**Homo sapiens PGAM5 – Serine/threonine-protein phosphatase PGAM5, mitochondrial (entries 1 to 237 of 948)**

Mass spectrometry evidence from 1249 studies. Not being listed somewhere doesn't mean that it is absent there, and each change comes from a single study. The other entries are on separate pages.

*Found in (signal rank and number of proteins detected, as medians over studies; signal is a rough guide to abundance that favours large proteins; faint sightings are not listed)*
- Flp-In T-REx 293 cells; rank 150 of 8300 (1 study)
- pancreatic tumor stroma; rank 150 of 1900 (1 study)
- prostate tumor orthograft (Homo sapiens with Mus musculus); rank 190 of 3000 (1 study)
- Merkel cell carcinoma xenograft tumor (Homo sapiens with Mus musculus); rank 430 of 11000 (1 study)
- KM12C cells; rank 410 of 6800 (1 study)
- NCI-H23 cells; rank 380 of 5400 (2 studies, 280 to 470)
- OV231 cells; rank 430 of 7200 (1 study)
- KM12SM cells; rank 440 of 6700 (1 study)
- pancreatic tumor epithelium; rank 310 of 3200 (1 study)
- ACHN cells; rank 350 of 3400 (1 study)
- KM12 cells; rank 440 of 5500 (2 studies, 340 to 540)
- jejunal enteroids; rank 510 of 6700 (1 study)
- T-REx-293 cells; rank 530 of 7100 (2 studies, 420 to 640)
- OECM-1 cells; rank 520 of 6700 (1 study)
- D283 Med cells; rank 640 of 9600 (1 study)
- HEK293A cells; rank 460 of 4400 (1 study)
- H1944 cells; rank 370 of 2700 (1 study)
- cultured cancer cells; rank 680 of 8300 (1 study)
- RMG-1 cells; rank 370 of 2500 (1 study)
- HEK293 Flp-In cells; rank 700 of 8400 (1 study)
- pancreatic cancer cells; rank 610 of 6300 (3 studies, 250 to 920)
- NUGC-4 cells; rank 390 of 2300 (1 study)
- CD4+ CAR-T cells; rank 570 of 5100 (1 study)
- KYSE-270 cells; rank 740 of 8300 (1 study)
- 1411H cells; rank 380 of 2100 (1 study)
- gastric cancer cell lines; rank 720 of 7500 (1 study)
- HD-MB03 cells; rank 550 of 4300 (2 studies, 460 to 640)
- 293T cells (Homo sapiens with Severe acute respiratory syndrome coronavirus 2); rank 740 of 7600 (1 study)
- LNCaP AI cells; rank 690 of 6700 (1 study)
- RD cells; rank 750 of 7700 (2 studies, 640 to 860)
- Burkitt lymphoma tumor; rank 600 of 4900 (1 study)
- occipital artery; rank 550 of 4200 (1 study)
- lung adenocarcinoma cells; rank 640 of 5600 (3 studies, 480 to 1000)
- LGG275 astrocytoma cells; rank 630 of 5300 (1 study)
- UT-7 cells; rank 670 of 5900 (1 study)
- EA.hy926 cells; rank 780 of 7900 (2 studies, 770 to 790)
- 22Rv1 cells; rank 630 of 5100 (9 studies, middle half 520 to 940)
- LS180 cells; rank 930 of 11000 (1 study)
- KM12L4a cells; rank 670 of 5600 (1 study)
- ECRF24 cells; rank 510 of 3300 (1 study)
- N/TERT-1 keratinocytes; rank 740 of 6900 (1 study)
- HT-29 cells; rank 760 of 7100 (6 studies, 430 to 1400)
- BLM cells; rank 790 of 7700 (1 study)
- HAP1 cells; rank 770 of 7000 (12 studies, middle half 640 to 1000)
- induced hepatocytes; rank 700 of 5900 (1 study)
- PSN1 cells; rank 870 of 8900 (1 study)
- MOLM-13 cells; rank 640 of 4800 (4 studies, 600 to 990)
- SU.86.86 cells; rank 830 of 7900 (1 study)
- MKN45 cells; rank 460 of 2400 (1 study)
- H1299 cells; rank 800 of 7300 (3 studies, 770 to 980)
- SK-MEL-147 cells; rank 830 of 8000 (1 study)
- QBI-293 cells; rank 780 of 7000 (1 study)
- A549 cells (Homo sapiens with Human adenovirus C serotype 5); rank 700 of 5600 (1 study)
- SW1463 cells; rank 880 of 8600 (1 study)
- HSC-6 cells; rank 540 of 3200 (1 study)
- Ewing sarcoma cells; rank 820 of 7300 (1 study)
- Huh7 cells (Homo sapiens with Severe acute respiratory syndrome coronavirus 2); rank 740 of 5900 (2 studies, 570 to 910)
- CD4+ T cells; rank 850 of 7700 (3 studies, 200 to 1800)
- Mast97 cells; rank 910 of 8700 (1 study)
- H441 cells; rank 850 of 7600 (3 studies, 780 to 970)
- myocardium; rank 520 of 2800 (1 study)
- mobilized peripheral blood CD34+ cells; rank 900 of 8300 (1 study)
- lymphoma cell lines; rank 960 of 9100 (1 study)
- Calu-3 cells; rank 870 of 7400 (2 studies, 660 to 1100)
- THP-1 cells (Homo sapiens with Semliki Forest virus); rank 710 of 4900 (1 study)
- MEG-01 cells; rank 870 of 7300 (2 studies, 750 to 990)
- HEL cells; rank 750 of 5500 (1 study)
- hCMEC/D3 cells; rank 760 of 5500 (2 studies, 590 to 930)
- 293T cells; rank 750 of 5400 (2 studies, 700 to 810)
- SKOV3-IP1 cells; rank 820 of 6300 (1 study)
- CD8+ CAR-T cells; rank 830 of 6400 (1 study)
- SiHa cells (Homo sapiens with Human papillomavirus type 16); rank 650 of 3900 (1 study)
- Flp-In 293 cells; rank 910 of 7700 (1 study)
- RKO cells; rank 750 of 5200 (9 studies, middle half 720 to 880)
- prostate cancer cells; rank 700 of 4500 (4 studies, 170 to 1000)
- proximal tubular epithelial cells; rank 830 of 6400 (1 study)
- osteosarcoma cells; rank 880 of 7100 (1 study)
- giant cell tumor of bone cells; rank 880 of 7000 (1 study)
- KCNR cells; rank 980 of 8700 (1 study)
- JeKo-1 cells; rank 780 of 5500 (1 study)
- ChiPS4 cells; rank 660 of 3900 (1 study)
- H460 cells; rank 730 of 4800 (2 studies, 480 to 990)
- A549 cells (Homo sapiens with Influenza A virus); rank 890 of 7100 (4 studies, 840 to 900)
- A2780 cells; rank 920 of 7300 (3 studies, 450 to 1000)
- ML-2 cells; rank 820 of 5800 (1 study)
- Huh7 cells; rank 900 of 7000 (12 studies, middle half 590 to 1200)
- SW620 cells; rank 760 of 5000 (6 studies, 700 to 940)
- SK-MEL-2 cells; rank 880 of 6600 (1 study)
- LN-18 cells; rank 520 of 2300 (1 study)
- HEK293T cells (Homo sapiens with Severe acute respiratory syndrome coronavirus 2); rank 790 of 5200 (1 study)
- iPSC-derived cardioids; rank 740 of 4600 (1 study)
- LNCaP cells; rank 770 of 5000 (8 studies, middle half 740 to 830)
- DKFZ-BT66 cells; rank 830 of 5700 (1 study)
- HEL92.1.7 cells; rank 840 of 5800 (1 study)
- HCT116 cells; rank 800 of 5300 (33 studies, middle half 670 to 1100)
- A375R cells; rank 830 of 5600 (1 study)
- RH36 cells; rank 720 of 4300 (1 study)
- VM-Cub-1 cells; rank 550 of 2400 (1 study)
- Huh7 cells (Homo sapiens with SARS coronavirus); rank 900 of 6500 (1 study)
- colon cancer cells; rank 880 of 6100 (1 study)
- VL-17A cells; rank 880 of 6100 (1 study)
- Caki-2 cells; rank 650 of 3300 (1 study)
- HEK293 cells; rank 850 of 5500 (51 studies, middle half 630 to 1100)
- PEO1 cells; rank 910 of 6300 (1 study)
- A431 cells; rank 910 of 6200 (4 studies, 330 to 2000)
- JHOC-5 cells; rank 970 of 6900 (2 studies, 920 to 1000)
- SW480 cells; rank 940 of 6500 (9 studies, middle half 730 to 1000)
- AC16 cells; rank 940 of 6500 (2 studies, 820 to 1100)
- Hep3B2.1-7 cells; rank 950 of 6600 (1 study)
- neural stem cells; rank 1100 of 8400 (2 studies, 830 to 1300)
- NB1 cells; rank 1100 of 8300 (2 studies, 750 to 1400)
- A375 cells; rank 920 of 5900 (14 studies, middle half 710 to 1300)
- LS174T cells; rank 830 of 4700 (2 studies, 770 to 880)
- leukemic stem/progenitor cells; rank 1100 of 7800 (1 study)
- SCC13 cells; rank 790 of 4400 (1 study)
- HMy2.C1R cells; rank 1100 of 7700 (1 study)
- induced pluripotent stem cells; rank 1000 of 7200 (19 studies, middle half 820 to 1600)
- CHME3 cells; rank 750 of 3800 (1 study)
- MAST109 cells; rank 1200 of 8700 (1 study)
- H1792 cells; rank 660 of 2900 (1 study)
- temporal artery; rank 800 of 4200 (1 study)
- embryonic stem cells; rank 1000 of 7100 (6 studies, 530 to 2200)
- liver metastasis; rank 1000 of 7000 (1 study)
- OCI-AML2 cells; rank 910 of 5200 (2 studies, 650 to 1200)
- pancreatic ductal adenocarcinoma xenograft (Homo sapiens with Mus musculus); rank 660 of 2800 (1 study)
- A549 cells (Homo sapiens with Influenza B virus); rank 920 of 5300 (1 study)
- A673 cells; rank 970 of 5900 (2 studies, 950 to 990)
- acute myeloid leukemia cells; rank 820 of 4300 (1 study)
- NCI-H292 cells; rank 980 of 6000 (1 study)
- BT-474 cells; rank 970 of 5800 (4 studies, 630 to 3700)
- IGROV1 cells; rank 910 of 5200 (1 study)
- SIG-M5 cells; rank 970 of 5800 (1 study)
- Huh7 cells (Homo sapiens with MERS coronavirus); rank 1100 of 6900 (1 study)
- SET-2 cells; rank 980 of 5900 (1 study)
- K562 cells; rank 980 of 5900 (23 studies, middle half 720 to 1300)
- MCF7-TR cells; rank 460 of 1300 (1 study)
- limbal epithelial stem cells; rank 820 of 4100 (1 study)
- SNU-423 cells; rank 1000 of 6600 (1 study)
- iPSC-derived dopaminergic neurons; rank 1200 of 8800 (1 study)
- Panc-1 cells; rank 960 of 5600 (8 studies, middle half 890 to 1200)
- 1321N1 cells; rank 1300 of 11000 (1 study)
- skin dermal-epidermal junction; rank 390 of 920 (1 study)
- MCF-7 cells; rank 880 of 4700 (29 studies, middle half 770 to 1300)
- SW48 cells; rank 750 of 3400 (1 study)
- DLD-1 cells; rank 800 of 3800 (9 studies, middle half 720 to 940)
- HL-60 cells; rank 950 of 5400 (5 studies, 590 to 1600)
- KMS-34 cells; rank 890 of 4700 (1 study)
- MV4-11 cells; rank 1000 of 6300 (6 studies, 510 to 1500)
- pluripotent stem cells; rank 980 of 5600 (1 study)
- Ishikawa cells; rank 960 of 5400 (2 studies, 900 to 1000)
- CA1 region of hippocampus; rank 960 of 5300 (1 study)
- SK-MEL-28 cells; rank 1100 of 7000 (2 studies, 580 to 1600)
- SaOS-2 cells; rank 970 of 5400 (2 studies, 900 to 1000)
- trophectoderm-like cells; rank 1200 of 8600 (1 study)
- neuroblastoma cells; rank 690 of 2700 (2 studies, 400 to 970)
- MFM223 and MDA-MB-231 cells; rank 1100 of 6900 (1 study)
- KG-1 cells; rank 1000 of 6000 (1 study)
- kidney tubules; rank 940 of 5000 (1 study)
- neural progenitor cells; rank 1100 of 7300 (3 studies, 1000 to 1700)
- HepG2 cells; rank 1000 of 5800 (21 studies, middle half 870 to 1700)
- OV81.2 cells; rank 1100 of 7200 (1 study)
- iPSC-derived cardiac cells; rank 1100 of 6800 (1 study)
- Jurkat cells; rank 1100 of 6200 (17 studies, middle half 890 to 1400)
- SUM159PT cells; rank 1000 of 5600 (5 studies, 520 to 1200)
- MIA PaCa-2 cells; rank 960 of 5100 (13 studies, middle half 720 to 1100)
- lung microvascular endothelial cells; rank 920 of 4600 (1 study)
- primary hepatocytes; rank 950 of 4900 (3 studies, 850 to 1200)
- LUHMES cells; rank 940 of 4700 (2 studies, 750 to 1100)
- MDA-MB-468 cells; rank 1000 of 5600 (5 studies, 960 to 1400)
- SK-N-SH cells; rank 790 of 3300 (1 study)
- ME-1 cells; rank 1000 of 5800 (1 study)
- glioblastoma primary cells; rank 780 of 3200 (1 study)
- NT2 cells; rank 1100 of 6100 (2 studies)
- MDA-MB-231-LM2 cells; rank 1000 of 5600 (1 study)
- PLB-985 cells; rank 1100 of 5900 (1 study)
- PNT1A cells; rank 1000 of 5300 (1 study)
- A1847 cells; rank 930 of 4400 (1 study)
- rectal cancer; rank 890 of 4000 (1 study)
- DU145 cells; rank 1100 of 6200 (2 studies)
- TT cells; rank 1300 of 8100 (1 study)
- amniotic fluid cells; rank 740 of 2700 (1 study)
- pancreatic neuroendocrine neoplasm; rank 1200 of 7000 (1 study)
- SK-N-BE(2) cells (Homo sapiens with Human alphaherpesvirus 3); rank 1100 of 5600 (1 study)
- U1 cells (Homo sapiens with Human immunodeficiency virus 1); rank 1200 of 6400 (1 study)
- SD-1 cells; rank 1100 of 5700 (1 study)
- enteroids; rank 1100 of 6300 (1 study)
- gingival epithelial cells; rank 490 of 1100 (1 study)
- SH-SY5Y cells; rank 1200 of 7100 (15 studies, middle half 890 to 1500)
- OVCAR-3 cells; rank 1400 of 8700 (2 studies, 1300 to 1400)
- U251 cells; rank 1100 of 5400 (3 studies, 610 to 1800)
- OMM2.3 cells; rank 840 of 3300 (1 study)
- liver spheroids; rank 890 of 3700 (2 studies, 870 to 900)
- SU-DIPGXIII cells; rank 740 of 2600 (1 study)
- 1BR3-hTERT cells; rank 1300 of 7400 (1 study)
- patient-derived tumoroids; rank 1200 of 6600 (1 study)
- HUVEC-CS cells; rank 1100 of 5900 (1 study)
- A549 cells; rank 1200 of 6300 (28 studies, middle half 920 to 1300)
- EOL-1 cells; rank 1100 of 5900 (1 study)
- ERα-CALUX cells; rank 1000 of 4700 (1 study)
- LP-1 cells; rank 1300 of 8100 (1 study)
- tumor pericytes; rank 1100 of 5600 (1 study)
- AGS cells; rank 1100 of 5300 (3 studies, 870 to 1300)
- EBC-1 cells; rank 1000 of 5000 (2 studies, 770 to 1300)
- MCF10A cells; rank 990 of 4500 (10 studies, middle half 850 to 1100)
- Kasumi-1 cells; rank 990 of 4500 (3 studies, 460 to 2400)
- prefrontal cortex; rank 1000 of 5000 (2 studies, 870 to 1200)
- OKF6/TERT1 cells; rank 960 of 4100 (1 study)
- B-ALL cells; rank 640 of 1800 (1 study)
- CaOV3 cells; rank 1100 of 5000 (1 study)
- MM6 cells; rank 1100 of 5900 (1 study)
- T47D cells; rank 1000 of 4800 (7 studies, 680 to 1200)
- HEK293T cells; rank 1100 of 5400 (44 studies, middle half 720 to 1400)
- DKFZ-BT40 cells; rank 1100 of 5600 (1 study)
- liver sinusoidal endothelial cells; rank 1200 of 6800 (1 study)
- Ewing sarcoma xenograft tumors (Homo sapiens with Mus musculus); rank 1100 of 5600 (1 study)
- kidney tubular epithelial cells; rank 1500 of 9200 (1 study)
- SK-N-SH cells (Homo sapiens with Severe acute respiratory syndrome coronavirus 2); rank 1000 of 4600 (1 study)
- entorhinal cortex; rank 1100 of 4800 (1 study)
- MDA-MB-435 cells; rank 680 of 2000 (1 study)
- colorectal cancer organoids; rank 1000 of 4600 (4 studies, 420 to 1800)
- HCCLM3 cells; rank 1200 of 5800 (1 study)
- OPM-2 cells; rank 1400 of 8100 (1 study)
- hepatocytes; rank 910 of 3500 (7 studies, 800 to 1500)
- bladder cancer cell lines; rank 1100 of 4900 (1 study)
- cardiac organoids; rank 1100 of 5200 (2 studies, 800 to 1400)
- T-ALL cells; rank 1100 of 4800 (2 studies, 930 to 1200)
- perirhinal cortex; rank 1100 of 4900 (1 study)
- CuFi-5 cells; rank 940 of 3700 (1 study)
- UM-UC-3 cells; rank 1100 of 5200 (1 study)
- PL45 cells; rank 770 of 2500 (1 study)
- esophageal epithelium; rank 780 of 2500 (1 study)
- WM239A cells; rank 1300 of 7200 (1 study)
- A549-hACE2 cells (Homo sapiens with Severe acute respiratory syndrome coronavirus 2); rank 1300 of 6700 (1 study)
- VCaP cells; rank 1200 of 6300 (2 studies, 1200 to 1300)
- PL-21 cells; rank 1200 of 5700 (1 study)
- SK-N-SH cells (Homo sapiens with Japanese encephalitis virus); rank 890 of 3200 (1 study)
- Ramos cells; rank 1200 of 5500 (4 studies, 960 to 2200)